Gallus gallus Methionine adenosyltransferase (MAT2A)

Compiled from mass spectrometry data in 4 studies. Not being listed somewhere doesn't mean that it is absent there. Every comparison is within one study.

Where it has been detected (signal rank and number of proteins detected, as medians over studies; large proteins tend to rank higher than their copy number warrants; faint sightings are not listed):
midbrain — rank 430 of 5800 (1 study)
chondrogenic micromass culture — rank 910 of 5900 (1 study)
bursa of Fabricius (Gallus gallus with Reticuloendotheliosis virus) — rank 1600 of 5600 (1 study)

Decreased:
day 15 vs day 1 of chondrogenic culture — chondrogenic micromass cultures from chicken embryonic limb bud chondroprogenitor cells — 3.2x (n=3)
day 6 vs day 1 of chondrogenic culture — chondrogenic micromass cultures from chicken embryonic limb bud chondroprogenitor cells — 1.8x (n=3)

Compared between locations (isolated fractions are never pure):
migrasomes (collagen) vs cell body — Gallus gallus embryo cells — 1.6x lower (n=3)